At2g23820 – 5'-deoxynucleotidase in Arabidopsis thaliana

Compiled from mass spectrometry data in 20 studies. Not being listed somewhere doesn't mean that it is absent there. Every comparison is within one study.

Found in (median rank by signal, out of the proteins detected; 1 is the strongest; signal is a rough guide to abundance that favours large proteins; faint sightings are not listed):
  mature pollen	no. 1100 of 3700 (1 study)
  seedling	no. 2000 of 5000 (7 studies, 590 to 3400)
  leaf	no. 1700 of 3100 (4 studies, 1600 to 2200)
  seed	no. 2800 of 7800 (1 study)
  leaf epidermis (Arabidopsis thaliana with Fusarium graminearum)	no. 2000 of 3600 (1 study)
  leaf epidermis	no. 2400 of 3700 (1 study)
  whole plant	no. 2700 of 4600 (4 studies, 1500 to 2900)

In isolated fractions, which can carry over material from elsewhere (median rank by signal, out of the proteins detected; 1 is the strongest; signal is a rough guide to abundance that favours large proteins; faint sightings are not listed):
  cell suspension culture, soluble fraction	no. 980 of 6000 (1 study)
  cultured cells, clathrin-coated vesicles	no. 950 of 3400 (1 study)

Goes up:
  seeds of Arabidopsis thaliana accession Cvi-0 | imbibed (48 h) vs after-ripened seeds, monosomal fraction | 3× (n=3)
  seeds of Arabidopsis thaliana accession Cvi-0 vs seeds of Arabidopsis thaliana accession Col-0 | Cvi-0 vs Col-0, imbibed seeds, monosomal fraction | 5.2× (n=3)